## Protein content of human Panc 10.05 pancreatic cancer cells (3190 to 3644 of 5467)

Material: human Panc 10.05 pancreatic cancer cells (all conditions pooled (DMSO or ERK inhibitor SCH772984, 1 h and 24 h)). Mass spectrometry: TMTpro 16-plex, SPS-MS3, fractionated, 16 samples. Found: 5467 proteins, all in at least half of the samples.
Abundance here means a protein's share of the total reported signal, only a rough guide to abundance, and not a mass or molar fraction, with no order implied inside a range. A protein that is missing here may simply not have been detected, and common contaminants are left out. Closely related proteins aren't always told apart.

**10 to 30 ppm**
AAMDC, Mth938 domain-containing protein [Q9H7C9]
AAR2, Protein AAR2 homolog [Q9Y312]
ABCB10, ATP-binding cassette sub-family B member 10, mitochondrial [Q9NRK6]
ABHD16A, Phosphatidylserine lipase ABHD16A [O95870]
ACAD10, Acyl-CoA dehydrogenase family member 10 [Q6JQN1]
ACBD6, Acyl-CoA-binding domain-containing protein 6 [Q9BR61]
ACP6, Lysophosphatidic acid phosphatase type 6 [Q9NPH0]
ADGRG6, Adhesion G-protein coupled receptor G6 [Q86SQ4]
ADPRS, ADP-ribosylhydrolase ARH3 [Q9NX46]
AFF4, AF4/FMR2 family member 4 [Q9UHB7]
AFG1L, AFG1-like ATPase [Q8WV93]
AGAP2, Arf-GAP with GTPase, ANK repeat and PH domain-containing protein 2 [Q99490]
AKAP8L, A-kinase anchor protein 8-like [Q9ULX6]
ANK3, Ankyrin-3 [Q12955]
ANKRD27, Ankyrin repeat domain-containing protein 27 [Q96NW4]
ANKRD28, Serine/threonine-protein phosphatase 6 regulatory ankyrin repeat subunit A [O15084]
AP2S1, AP-2 complex subunit sigma [P53680]
AP3S2, AP-3 complex subunit sigma-2 [P59780]
APOBEC3C, DNA dC->dU-editing enzyme APOBEC-3C [Q9NRW3]
APOBEC3F, DNA dC->dU-editing enzyme APOBEC-3F [Q8IUX4]
APOO, MICOS complex subunit MIC26 [Q9BUR5]
APTX, Aprataxin [Q7Z2E3]
ARGLU1, Arginine and glutamate-rich protein 1 [Q9NWB6]
ARHGEF18, Rho guanine nucleotide exchange factor 18 [Q6ZSZ5]
ARMC1, Armadillo repeat-containing protein 1 [Q9NVT9]
ARMCX3, Armadillo repeat-containing X-linked protein 3 [Q9UH62]
ARPC5L, Actin-related protein 2/3 complex subunit 5-like protein [Q9BPX5]
ATP2C1, Calcium-transporting ATPase type 2C member 1 [P98194]
ATP5F1D, ATP synthase F(1) complex subunit delta, mitochondrial [P30049]
ATP5MJ, ATP synthase F(0) complex subunit j, mitochondrial [P56378]
ATP5MK, ATP synthase F(0) complex subunit k, mitochondrial [Q96IX5]
ATP6AP2, Renin receptor [O75787]
ATP6V0C, V-type proton ATPase 16 kDa proteolipid subunit c [P27449]
ATP6V1D, V-type proton ATPase subunit D [Q9Y5K8]
ATP6V1F, V-type proton ATPase subunit F [Q16864]
ATR, Serine/threonine-protein kinase ATR [Q13535]
AUH, Methylglutaconyl-CoA hydratase, mitochondrial [Q13825]
AUP1, Lipid droplet-regulating VLDL assembly factor AUP1 [Q9Y679]
BCAP29, B-cell receptor-associated protein 29 [Q9UHQ4]
BCL2L13, Bcl-2-like protein 13 [Q9BXK5]
BCS1L, Mitochondrial chaperone BCS1 [Q9Y276]
BDP1, Transcription factor TFIIIB component B'' homolog [A6H8Y1]
BIRC2, Baculoviral IAP repeat-containing protein 2 [Q13490]
BRAT1, Integrator complex assembly factor BRAT1 [Q6PJG6]
BRF1, Transcription factor IIIB 90 kDa subunit [Q92994]
BRK1, Protein BRICK1 [Q8WUW1]
BUB1, Mitotic checkpoint serine/threonine-protein kinase BUB1 [O43683]
C15orf40, UPF0235 protein C15orf40 [Q8WUR7]
C17orf75, Protein Njmu-R1 [Q9HAS0]
C2CD5, C2 domain-containing protein 5 [Q86YS7]
C6orf132, Uncharacterized protein C6orf132 [Q5T0Z8]
CACUL1, CDK2-associated and cullin domain-containing protein 1 [Q86Y37]
CASP6, Caspase-6 [P55212]
CAV2, Caveolin-2 [P51636]
CAVIN3, Caveolae-associated protein 3 [Q969G5]
CBLC, E3 ubiquitin-protein ligase CBL-C [Q9ULV8]
CBR3, Carbonyl reductase [NADPH] 3 [O75828]
CCDC134, Coiled-coil domain-containing protein 134 [Q9H6E4]
CCDC91, Coiled-coil domain-containing protein 91 [Q7Z6B0]
CCNDBP1, Cyclin-D1-binding protein 1 [O95273]
CCZ1/CCZ1B, Vacuolar fusion protein CCZ1 homolog [P86791]
CDC16, Cell division cycle protein 16 homolog [Q13042]
CDK9, Cyclin-dependent kinase 9 [P50750]
CDS2, Phosphatidate cytidylyltransferase 2 [O95674]
CDYL, Chromodomain Y-like protein [Q9Y232]
CENPO, Centromere protein O [Q9BU64]
CEP192, Centrosomal protein of 192 kDa [Q8TEP8]
CEP85, Centrosomal protein of 85 kDa [Q6P2H3]
CETN2, Centrin-2 [P41208]
CFAP20, Cilia- and flagella-associated protein 20 [Q9Y6A4]
CFLAR, CASP8 and FADD-like apoptosis regulator [O15519]
CGGBP1, CGG triplet repeat-binding protein 1 [Q9UFW8]
CHD1L, Chromodomain-helicase-DNA-binding protein 1-like [Q86WJ1]
CHKA, Choline kinase alpha [P35790]
CHMP3, Charged multivesicular body protein 3 [Q9Y3E7]
CHMP4A, Charged multivesicular body protein 4a [Q9BY43]
CHMP4C, Charged multivesicular body protein 4c [Q96CF2]
CIC, Protein capicua homolog [Q96RK0]
CIZ1, Cip1-interacting zinc finger protein [Q9ULV3]
CLIC3, Chloride intracellular channel protein 3 [O95833]
CLIP4, CAP-Gly domain-containing linker protein 4 [Q8N3C7]
CMSS1, Protein CMSS1 [Q9BQ75]
CNOT3, CCR4-NOT transcription complex subunit 3 [O75175]
CNOT6L, CCR4-NOT transcription complex subunit 6-like [Q96LI5]
COG7, Conserved oligomeric Golgi complex subunit 7 [P83436]
COIL, Coilin [P38432]
COL12A1, Collagen alpha-1(XII) chain [Q99715]
COMMD3, COMM domain-containing protein 3 [Q9UBI1]
COMMD6, COMM domain-containing protein 6 [Q7Z4G1]
COMMD8, COMM domain-containing protein 8 [Q9NX08]
COQ9, Ubiquinone biosynthesis protein COQ9, mitochondrial [O75208]
CORO7, Coronin-7 [P57737]
COX15, Heme A synthase COX15 [Q7KZN9]
CPNE2, Copine-2 [Q96FN4]
CREBBP, CREB-binding protein [Q92793]
CRIPT, Cysteine-rich PDZ-binding protein [Q9P021]
CRLF3, Cytokine receptor-like factor 3 [Q8IUI8]
CST3, Cystatin-C [P01034]
CTBP2, C-terminal-binding protein 2 [P56545]
CTU2, Cytoplasmic tRNA 2-thiolation protein 2 [Q2VPK5]
CUL7, Cullin-7 [Q14999]
CXorf38, Uncharacterized protein CXorf38 [Q8TB03]
CYP20A1, Cytochrome P450 20A1 [Q6UW02]
DCAF8, DDB1- and CUL4-associated factor 8 [Q5TAQ9]
DCP1A, mRNA-decapping enzyme 1A [Q9NPI6]
DDX55, ATP-dependent RNA helicase DDX55 [Q8NHQ9]
DHTKD1, 2-oxoadipate dehydrogenase complex component E1 [Q96HY7]
DHX32, Putative pre-mRNA-splicing factor ATP-dependent RNA helicase DHX32 [Q7L7V1]
DHX35, Probable ATP-dependent RNA helicase DHX35 [Q9H5Z1]
DHX8, ATP-dependent RNA helicase DHX8 [Q14562]
DLGAP4, Disks large-associated protein 4 [Q9Y2H0]
DNAAF2, Protein kintoun [Q9NVR5]
DSN1, Kinetochore-associated protein DSN1 homolog [Q9H410]
DUS1L, tRNA-dihydrouridine(16/17) synthase [NAD(P)(+)]-like [Q6P1R4]
DUS2, tRNA-dihydrouridine(20) synthase [NAD(P)+]-like [Q9NX74]
DUSP23, Dual specificity protein phosphatase 23 [Q9BVJ7]
E2F4, Transcription factor E2F4 [Q16254]
EED, Polycomb protein EED [O75530]
EEFSEC, Selenocysteine-specific elongation factor [P57772]
EI24, Etoposide-induced protein 2.4 homolog [O14681]
EIF2AK4, eIF-2-alpha kinase GCN2 [Q9P2K8]
ELP2, Elongator complex protein 2 [Q6IA86]
ELP3, Elongator complex protein 3 [Q9H9T3]
EML3, Echinoderm microtubule-associated protein-like 3 [Q32P44]
EMSY, BRCA2-interacting transcriptional repressor EMSY [Q7Z589]
EPN1, Epsin-1 [Q9Y6I3]
EXOSC5, Exosome complex component RRP46 [Q9NQT4]
EXOSC9, Exosome complex component RRP45 [Q06265]
FAM83B, Protein FAM83B [Q5T0W9]
FAM91A1, Protein FAM91A1 [Q658Y4]
FANCD2, Fanconi anemia group D2 protein [Q9BXW9]
FBLIM1, Filamin-binding LIM protein 1 [Q8WUP2]
FBXO3, F-box only protein 3 [Q9UK99]
FDX1, Adrenodoxin, mitochondrial [P10109]
FGD3, FYVE, RhoGEF and PH domain-containing protein 3 [Q5JSP0]
FIBP, Acidic fibroblast growth factor intracellular-binding protein [O43427]
FIS1, Mitochondrial fission 1 protein [Q9Y3D6]
FNBP1L, Formin-binding protein 1-like [Q5T0N5]
FOXRED1, FAD-dependent oxidoreductase domain-containing protein 1 [Q96CU9]
FRMD6, FERM domain-containing protein 6 [Q96NE9]
FTSJ1, tRNA (cytidine(32)/guanosine(34)-2'-O)-methyltransferase [Q9UET6]
FUT8, Alpha-(1,6)-fucosyltransferase [Q9BYC5]
GABARAPL2, Gamma-aminobutyric acid receptor-associated protein-like 2 [P60520]
GALT, Galactose-1-phosphate uridylyltransferase [P07902]
GAMT, Guanidinoacetate N-methyltransferase [Q14353]
GCC1, GRIP and coiled-coil domain-containing protein 1 [Q96CN9]
GINS4, DNA replication complex GINS protein SLD5 [Q9BRT9]
GIT1, ARF GTPase-activating protein GIT1 [Q9Y2X7]
GIT2, ARF GTPase-activating protein GIT2 [Q14161]
GNL2, Nucleolar GTP-binding protein 2 [Q13823]
GNS, N-acetylglucosamine-6-sulfatase [P15586]
GOPC, Golgi-associated PDZ and coiled-coil motif-containing protein [Q9HD26]
GPATCH11, G patch domain-containing protein 11 [Q8N954]
GPR107, Protein GPR107 [Q5VW38]
GPT2, Alanine aminotransferase 2 [Q8TD30]
GRB7, Growth factor receptor-bound protein 7 [Q14451]
GRHL2, Grainyhead-like protein 2 homolog [Q6ISB3]
GSK3A, Glycogen synthase kinase-3 alpha [P49840]
GTF2F1, General transcription factor IIF subunit 1 [P35269]
GTF3C5, General transcription factor 3C polypeptide 5 [Q9Y5Q8]
GTPBP3, 5-taurinomethyluridine-[tRNA] synthase subunit GTPB3, mitochondrial [Q969Y2]
GULP1, PTB domain-containing engulfment adapter protein 1 [Q9UBP9]
HDAC3, Histone deacetylase 3 [O15379]
HDAC6, Protein deacetylase HDAC6 [Q9UBN7]
HDHD3, Haloacid dehalogenase-like hydrolase domain-containing protein 3 [Q9BSH5]
HEBP1, Heme-binding protein 1 [Q9NRV9]
HELZ, Probable helicase with zinc finger domain [P42694]
HERC2, E3 ubiquitin-protein ligase HERC2 [O95714]
HIP1, Huntingtin-interacting protein 1 [O00291]
HMCES, Abasic site processing protein HMCES [Q96FZ2]
HMGN3, High mobility group nucleosome-binding domain-containing protein 3 [Q15651]
HOOK1, Protein Hook homolog 1 [Q9UJC3]
HSD17B8, (3R)-3-hydroxyacyl-CoA dehydrogenase [Q92506]
HYI, Putative hydroxypyruvate isomerase [Q5T013]
IBA57, Iron-sulfur cluster assembly factor IBA57, mitochondrial [Q5T440]
IER3IP1, Immediate early response 3-interacting protein 1 [Q9Y5U9]
INTS11, Integrator complex subunit 11 [Q5TA45]
INTS12, Integrator complex subunit 12 [Q96CB8]
INTS4, Integrator complex subunit 4 [Q96HW7]
INTS5, Integrator complex subunit 5 [Q6P9B9]
INTS7, Integrator complex subunit 7 [Q9NVH2]
INTS9, Integrator complex subunit 9 [Q9NV88]
IREB2, Iron-responsive element-binding protein 2 [P48200]
IRGQ, Immunity-related GTPase family Q protein [Q8WZA9]
ISCA2, Iron-sulfur cluster assembly 2 homolog, mitochondrial [Q86U28]
ISG20L2, Interferon-stimulated 20 kDa exonuclease-like 2 [Q9H9L3]
ITGB5, Integrin beta-5 [P18084]
KANSL1, KAT8 regulatory NSL complex subunit 1 [Q7Z3B3]
KDELR1/KDELR2, ER lumen protein-retaining receptor 1 [P24390]
KGD4, Alpha-ketoglutarate dehydrogenase component 4 [P82909]
KIAA1191, Putative monooxygenase p33MONOX [Q96A73]
KIF1C, Kinesin-like protein KIF1C [O43896]
KLHDC4, Kelch domain-containing protein 4 [Q8TBB5]
KMT2D, Histone-lysine N-methyltransferase 2D [O14686]
KNSTRN, Small kinetochore-associated protein [Q9Y448]
KRI1, Protein KRI1 homolog [Q8N9T8]
LAMP2, Lysosome-associated membrane glycoprotein 2 [P13473]
LANCL2, LanC-like protein 2 [Q9NS86]
LCLAT1, Lysocardiolipin acyltransferase 1 [Q6UWP7]
LEO1, RNA polymerase-associated protein LEO1 [Q8WVC0]
LRRC20, Leucine-rich repeat-containing protein 20 [Q8TCA0]
LRRC40, Leucine-rich repeat-containing protein 40 [Q9H9A6]
LRRC42, Leucine-rich repeat-containing protein 42 [Q9Y546]
LSM6, U6 snRNA-associated Sm-like protein LSm6 [P62312]
LSM8, U6 snRNA-associated Sm-like protein LSm8 [O95777]
LZTFL1, Leucine zipper transcription factor-like protein 1 [Q9NQ48]
MADD, MAP kinase-activating death domain protein [Q8WXG6]
MAP2K4, Dual specificity mitogen-activated protein kinase kinase 4 [P45985]
MAP4K4, Mitogen-activated protein kinase kinase kinase kinase 4 [O95819]
MAP4K5, Mitogen-activated protein kinase kinase kinase kinase 5 [Q9Y4K4]
MAPKAPK2, MAP kinase-activated protein kinase 2 [P49137]
MAPKBP1, Mitogen-activated protein kinase-binding protein 1 [O60336]
MCEE, Methylmalonyl-CoA epimerase, mitochondrial [Q96PE7]
MCM3AP, Germinal-center associated nuclear protein [O60318]
MED16, Mediator of RNA polymerase II transcription subunit 16 [Q9Y2X0]
MED23, Mediator of RNA polymerase II transcription subunit 23 [Q9ULK4]
MED28, Mediator of RNA polymerase II transcription subunit 28 [Q9H204]
MEN1, Menin [O00255]
METTL13, eEF1A lysine and N-terminal methyltransferase [Q8N6R0]
METTL2B, tRNA N(3)-cytidine methyltransferase METTL2B [Q6P1Q9]
MIB1, E3 ubiquitin-protein ligase MIB1 [Q86YT6]
MID1IP1, Mid1-interacting protein 1 [Q9NPA3]
MINPP1, Multiple inositol polyphosphate phosphatase 1 [Q9UNW1]
MLLT1, Protein ENL [Q03111]
MLST8, Target of rapamycin complex subunit LST8 [Q9BVC4]
MOCOS, Molybdenum cofactor sulfurase [Q96EN8]
MORF4L1, Mortality factor 4-like protein 1 [Q9UBU8]
MPZL1, Myelin protein zero-like protein 1 [O95297]
MRM1, rRNA methyltransferase 1, mitochondrial [Q6IN84]
MRPL50, Large ribosomal subunit protein mL50 [Q8N5N7]
MRPS18C, Small ribosomal subunit protein bS18m [Q9Y3D5]
MRPS24, Small ribosomal subunit protein uS3m [Q96EL2]
MRPS7, Small ribosomal subunit protein uS7m [Q9Y2R9]
MST1R, Macrophage-stimulating protein receptor [Q04912]
MT-ND4, NADH-ubiquinone oxidoreductase chain 4 [P03905]
MT1E, Metallothionein-1E [P04732]
MTG1, Mitochondrial ribosome-associated GTPase 1 [Q9BT17]
MTMR2, Phosphatidylinositol-3,5-bisphosphate 3-phosphatase MTMR2 [Q13614]
MTX1, Metaxin-1 [Q13505]
MYH11, Myosin-11 [P35749]
MYO15B, Unconventional myosin-XVB [Q96JP2]
MYO5C, Unconventional myosin-Vc [Q9NQX4]
NAF1, H/ACA ribonucleoprotein complex non-core subunit NAF1 [Q96HR8]
NCAPH2, Condensin-2 complex subunit H2 [Q6IBW4]
NCDN, Neurochondrin [Q9UBB6]
NCK2, Cytoplasmic protein NCK2 [O43639]
NCOA3, Nuclear receptor coactivator 3 [Q9Y6Q9]
NDUFA13, NADH dehydrogenase [ubiquinone] 1 alpha subcomplex subunit 13 [Q9P0J0]
NDUFAF1, Complex I intermediate-associated protein 30, mitochondrial [Q9Y375]
NDUFAF7, Protein arginine methyltransferase NDUFAF7, mitochondrial [Q7L592]
NECTIN2, Nectin-2 [Q92692]
NEDD4, E3 ubiquitin-protein ligase NEDD4 [P46934]
NEDD4L, E3 ubiquitin-protein ligase NEDD4-like [Q96PU5]
NENF, Neudesin [Q9UMX5]
NIPSNAP2, Protein NipSnap homolog 2 [O75323]
NME7, Nucleoside diphosphate kinase homolog 7 [Q9Y5B8]
NMRAL1, NmrA-like family domain-containing protein 1 [Q9HBL8]
NOL8, Nucleolar protein 8 [Q76FK4]
NOL9, Polynucleotide 5'-hydroxyl-kinase NOL9 [Q5SY16]
NOP53, Ribosome biogenesis protein NOP53 [Q9NZM5]
NR2F1, COUP transcription factor 1 [P10589]
NSUN6, tRNA (cytosine(72)-C(5))-methyltransferase NSUN6 [Q8TEA1]
NT5C3B, 7-methylguanosine phosphate-specific 5'-nucleotidase [Q969T7]
NT5DC2, 5'-nucleotidase domain-containing protein 2 [Q9H857]
NUBPL, Iron-sulfur cluster transfer protein NUBPL [Q8TB37]
NUDT1, Oxidized purine nucleoside triphosphate hydrolase [P36639]
NUDT16L1, Tudor-interacting repair regulator protein [Q9BRJ7]
NUP42, Nucleoporin NUP42 [O15504]
NUSAP1, Nucleolar and spindle-associated protein 1 [Q9BXS6]
NVL, Nuclear valosin-containing protein-like [O15381]
OFD1, Centriole and centriolar satellite protein OFD1 [O75665]
ORMDL1, ORM1-like protein 1 [Q9P0S3]
PABPN1, Polyadenylate-binding protein 2 [Q86U42]
PAFAH1B2, Platelet-activating factor acetylhydrolase IB subunit alpha2 [P68402]
PARD3, Partitioning defective 3 homolog [Q8TEW0]
PARL, Presenilin-associated rhomboid-like protein, mitochondrial [Q9H300]
PARP12, Protein mono-ADP-ribosyltransferase PARP12 [Q9H0J9]
PAXIP1, PAX-interacting protein 1 [Q6ZW49]
PCBD1, Pterin-4-alpha-carbinolamine dehydratase [P61457]
PCCB, Propionyl-CoA carboxylase beta chain, mitochondrial [P05166]
PCF11, Pre-mRNA cleavage complex 2 protein Pcf11 [O94913]
PCYT1A, Choline-phosphate cytidylyltransferase A [P49585]
PDE4DIP, Myomegalin [Q5VU43]
PDF, Peptide deformylase, mitochondrial [Q9HBH1]
PDLIM2, PDZ and LIM domain protein 2 [Q96JY6]
PDPK1/PDPK2P, 3-phosphoinositide-dependent protein kinase 1 [O15530]
PHAX, Phosphorylated adapter RNA export protein [Q9H814]
PHC3, Polyhomeotic-like protein 3 [Q8NDX5]
PHF10, PHD finger protein 10 [Q8WUB8]
PI4KB, Phosphatidylinositol 4-kinase beta [Q9UBF8]
PIGT, GPI-anchor transamidase component PIGT [Q969N2]
PIGX, GPI alpha-1,4-mannosyltransferase I, stabilizing subunit [Q8TBF5]
PIP4P1, Type 1 phosphatidylinositol 4,5-bisphosphate 4-phosphatase [Q86T03]
PLAUR, Urokinase plasminogen activator surface receptor [Q03405]
PLBD2, Putative phospholipase B-like 2 [Q8NHP8]
PLD3, 5'-3' exonuclease PLD3 [Q8IV08]
PLEK2, Pleckstrin-2 [Q9NYT0]
PNPLA6, Patatin-like phospholipase domain-containing protein 6 [Q8IY17]
POGLUT1, Protein O-glucosyltransferase 1 [Q8NBL1]
POLR1F, DNA-directed RNA polymerase I subunit RPA43 [Q3B726]
POLR2E, DNA-directed RNA polymerases I, II, and III subunit RPABC1 [P19388]
PPIC, Peptidyl-prolyl cis-trans isomerase C [P45877]
PPIE, Peptidyl-prolyl cis-trans isomerase E [Q9UNP9]
PPP2R1B, Serine/threonine-protein phosphatase 2A 65 kDa regulatory subunit A beta isoform [P30154]
PRCP, Lysosomal Pro-X carboxypeptidase [P42785]
PRPF38A, Pre-mRNA-splicing factor 38A [Q8NAV1]
PSME3IP1, PSME3-interacting protein [Q9GZU8]
PSMG2, Proteasome assembly chaperone 2 [Q969U7]
PTCD1, Pentatricopeptide repeat-containing protein 1, mitochondrial [O75127]
PTDSS1, Phosphatidylserine synthase 1 [P48651]
PTPN14, Tyrosine-protein phosphatase non-receptor type 14 [Q15678]
PTPN3, Tyrosine-protein phosphatase non-receptor type 3 [P26045]
PURB, Transcriptional regulator protein Pur-beta [Q96QR8]
PWP1, Periodic tryptophan protein 1 homolog [Q13610]
PWP2, Periodic tryptophan protein 2 homolog [Q15269]
QSOX1, Sulfhydryl oxidase 1 [O00391]
RAB23, Ras-related protein Rab-23 [Q9ULC3]
RAB27A, Ras-related protein Rab-27A [P51159]
RAB35, Ras-related protein Rab-35 [Q15286]
RAD18, E3 ubiquitin-protein ligase RAD18 [Q9NS91]
RALBP1, RalA-binding protein 1 [Q15311]
RAP1A, Ras-related protein Rap-1A [P62834]
RASA2, Ras GTPase-activating protein 2 [Q15283]
RBM42, RNA-binding protein 42 [Q9BTD8]
RECQL5, ATP-dependent DNA helicase Q5 [O94762]
REEP3, Receptor expression-enhancing protein 3 [Q6NUK4]
REXO4, RNA exonuclease 4 [Q9GZR2]
RFX1, MHC class II regulatory factor RFX1 [P22670]
RHOT1, Mitochondrial Rho GTPase 1 [Q8IXI2]
RNF2, E3 ubiquitin-protein ligase RING2 [Q99496]
RNF214, RING finger protein 214 [Q8ND24]
RP2, Protein XRP2 [O75695]
RREB1, Ras-responsive element-binding protein 1 [Q92766]
RRP1, Ribosomal RNA processing protein 1 homolog A [P56182]
RSRC2, Arginine/serine-rich coiled-coil protein 2 [Q7L4I2]
RTF2, Replication termination factor 2 [Q9BY42]
RUFY2, RUN and FYVE domain-containing protein 2 [Q8WXA3]
SAP130, Histone deacetylase complex subunit SAP130 [Q9H0E3]
SAP30, Histone deacetylase complex subunit SAP30 [O75446]
SAP30BP, SAP30-binding protein [Q9UHR5]
SCAF1, Splicing factor, arginine/serine-rich 19 [Q9H7N4]
SCFD2, Sec1 family domain-containing protein 2 [Q8WU76]
SCLY, Selenocysteine lyase [Q96I15]
SCO1, Protein SCO1 homolog, mitochondrial [O75880]
SDC4, Syndecan-4 [P31431]
SDF2L1, Stromal cell-derived factor 2-like protein 1 [Q9HCN8]
SEC11A, Signal peptidase complex catalytic subunit SEC11A [P67812]
SEPTIN6, Septin-6 [Q14141]
SEPTIN8, Septin-8 [Q92599]
SERF2, Small EDRK-rich factor 2 [P84101]
SF3B4, Splicing factor 3B subunit 4 [Q15427]
SH3BP4, SH3 domain-binding protein 4 [Q9P0V3]
SHCBP1, SHC SH2 domain-binding protein 1 [Q8NEM2]
SHOC2, Leucine-rich repeat protein SHOC-2 [Q9UQ13]
SIPA1L1, Signal-induced proliferation-associated 1-like protein 1 [O43166]
SIRT1, NAD-dependent protein deacetylase sirtuin-1 [Q96EB6]
SIRT3, NAD-dependent protein deacetylase sirtuin-3, mitochondrial [Q9NTG7]
SKIL, Ski-like protein [P12757]
SLC16A1, Monocarboxylate transporter 1 [P53985]
SLC25A40, Mitochondrial glutathione transporter SLC25A40 [Q8TBP6]
SLC33A1, Acetyl-coenzyme A transporter 1 [O00400]
SLC5A6, Sodium-dependent multivitamin transporter [Q9Y289]
SMAD4, Mothers against decapentaplegic homolog 4 [Q13485]
SMAD5, Mothers against decapentaplegic homolog 5 [Q99717]
SMAP1, Stromal membrane-associated protein 1 [Q8IYB5]
SMARCA2, SWI/SNF-related matrix-associated actin-dependent regulator of chromatin subfamily A member 2 [P51531]
SMARCAD1, SWI/SNF-related matrix-associated actin-dependent regulator of chromatin subfamily A containing DEAD/H box 1 [Q9H4L7]
SMARCAL1, SWI/SNF-related matrix-associated actin-dependent regulator of chromatin subfamily A-like protein 1 [Q9NZC9]
SMG7, Nonsense-mediated mRNA decay factor SMG7 [Q92540]
SMPDL3B, Acid sphingomyelinase-like phosphodiesterase 3b [Q92485]
SMURF2, E3 ubiquitin-protein ligase SMURF2 [Q9HAU4]
SMYD3, Histone-lysine N-methyltransferase SMYD3 [Q9H7B4]
SNRNP27, U4/U6.U5 small nuclear ribonucleoprotein 27 kDa protein [Q8WVK2]
SNX12, Sorting nexin-12 [Q9UMY4]
SOS1, Son of sevenless homolog 1 [Q07889]
SP3, Transcription factor Sp3 [Q02447]
SPAG5, Sperm-associated antigen 5 [Q96R06]
SPC24, Kinetochore protein Spc24 [Q8NBT2]
SPG21, Maspardin [Q9NZD8]
SPG7, Mitochondrial inner membrane m-AAA protease component paraplegin [Q9UQ90]
SPINT2, Kunitz-type protease inhibitor 2 [O43291]
SRBD1, S1 RNA-binding domain-containing protein 1 [Q8N5C6]
SRCAP, Helicase SRCAP [Q6ZRS2]
SSR3, Translocon-associated protein subunit gamma [Q9UNL2]
STAG1, Cohesin subunit SA-1 [Q8WVM7]
STAMBPL1, AMSH-like protease [Q96FJ0]
STEEP1, STING ER exit protein [Q9H5V9]
STX17, Syntaxin-17 [P56962]
STX4, Syntaxin-4 [Q12846]
SUGP1, SURP and G-patch domain-containing protein 1 [Q8IWZ8]
SULT2B1, Sulfotransferase 2B1 [O00204]
SURF6, Surfeit locus protein 6 [O75683]
SYNGR2, Synaptogyrin-2 [O43760]
SYNJ2BP, Synaptojanin-2-binding protein [P57105]
SYNRG, Synergin gamma [Q9UMZ2]
SYVN1, E3 ubiquitin-protein ligase synoviolin [Q86TM6]
TAB1, TGF-beta-activated kinase 1 and MAP3K7-binding protein 1 [Q15750]
TAF7, Transcription initiation factor TFIID subunit 7 [Q15545]
TBC1D8, TBC1 domain family member 8 [O95759]
TELO2, Telomere length regulation protein TEL2 homolog [Q9Y4R8]
TEX264, Testis-expressed protein 264 [Q9Y6I9]
TFB1M, Dimethyladenosine transferase 1, mitochondrial [Q8WVM0]
TIMM22, Mitochondrial import inner membrane translocase subunit Tim22 [Q9Y584]
TIMM29, Mitochondrial import inner membrane translocase subunit Tim29 [Q9BSF4]
TIMM9, Mitochondrial import inner membrane translocase subunit Tim9 [Q9Y5J7]
TLK1, Serine/threonine-protein kinase tousled-like 1 [Q9UKI8]
TMA16, Translation machinery-associated protein 16 [Q96EY4]
TMED4, Transmembrane emp24 domain-containing protein 4 [Q7Z7H5]
TNFAIP2, Tumor necrosis factor alpha-induced protein 2 [Q03169]
TNIP1, TNFAIP3-interacting protein 1 [Q15025]
TOLLIP, Toll-interacting protein [Q9H0E2]
TOR4A, Torsin-4A [Q9NXH8]
TP53BP2, Apoptosis-stimulating of p53 protein 2 [Q13625]
TRA2A, Transformer-2 protein homolog alpha [Q13595]
TRAM1, Translocating chain-associated membrane protein 1 [Q15629]
TRAPPC2L, Trafficking protein particle complex subunit 2-like protein [Q9UL33]
TRIM26, Tripartite motif-containing protein 26 [Q12899]
TRIM4, E3 ubiquitin-protein ligase TRIM4 [Q9C037]
TRIM59, Tripartite motif-containing protein 59 [Q8IWR1]
TRIOBP, TRIO and F-actin-binding protein [Q9H2D6]
TRMT61A, tRNA (adenine(58)-N(1))-methyltransferase catalytic subunit TRMT61A [Q96FX7]
TTC19, Tetratricopeptide repeat protein 19, mitochondrial [Q6DKK2]
TTC27, Tetratricopeptide repeat protein 27 [Q6P3X3]
TTC5, Tetratricopeptide repeat protein 5 [Q8N0Z6]
TUBAL3, Tubulin alpha chain-like 3 [A6NHL2]
TUBGCP6, Gamma-tubulin complex component 6 [Q96RT7]
TUT1, Speckle targeted PIP5K1A-regulated poly(A) polymerase [Q9H6E5]
TUT7, Terminal uridylyltransferase 7 [Q5VYS8]
UBE2R2, Ubiquitin-conjugating enzyme E2 R2 [Q712K3]
UBE2S, Ubiquitin-conjugating enzyme E2 S [Q16763]
UBLCP1, Ubiquitin-like domain-containing CTD phosphatase 1 [Q8WVY7]
URGCP, Up-regulator of cell proliferation [Q8TCY9]
UXT, Protein UXT [Q9UBK9]
VAMP3, Vesicle-associated membrane protein 3 [Q15836]
VPS28, Vacuolar protein sorting-associated protein 28 homolog [Q9UK41]
VPS41, Vacuolar protein sorting-associated protein 41 homolog [P49754]
VPS50, Syndetin [Q96JG6]
VRK2, Serine/threonine-protein kinase VRK2 [Q86Y07]
WDR4, tRNA (guanine-N(7)-)-methyltransferase non-catalytic subunit WDR4 [P57081]
WDR55, WD repeat-containing protein 55 [Q9H6Y2]
WDR62, WD repeat-containing protein 62 [O43379]
WDR70, WD repeat-containing protein 70 [Q9NW82]
WDR89, WD repeat-containing protein 89 [Q96FK6]
WWP2, NEDD4-like E3 ubiquitin-protein ligase WWP2 [O00308]
XPO6, Exportin-6 [Q96QU8]
XRCC4, DNA repair protein XRCC4 [Q13426]
YIF1A, Protein YIF1A [O95070]
ZC3HAV1L, Zinc finger CCCH-type antiviral protein 1-like [Q96H79]
ZNF281, Zinc finger protein 281 [Q9Y2X9]
ZNF286B, Putative zinc finger protein 286B [P0CG31]
ZNF318, Zinc finger protein 318 [Q5VUA4]
ZNF451, E3 SUMO-protein ligase ZNF451 [Q9Y4E5]
ZNF646, Zinc finger protein 646 [O15015]
ZNF830, Zinc finger protein 830 [Q96NB3]
ZNF845, Zinc finger protein 845 [Q96IR2]